Salmo salar RL10 (60S ribosomal protein L10)

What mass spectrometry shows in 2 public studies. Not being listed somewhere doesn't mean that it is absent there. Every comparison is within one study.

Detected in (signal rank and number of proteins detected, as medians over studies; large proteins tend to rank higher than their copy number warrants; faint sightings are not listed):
- pituitary gland	rank 92 of 9400 (1 study)
- skin mucus	rank 130 of 860 (1 study)
- telencephalon	rank 480 of 9700 (1 study)
- optic tectum	rank 880 of 9400 (1 study)
- cerebellum	rank 1300 of 9300 (1 study)
- medulla oblongata	rank 2500 of 9100 (1 study)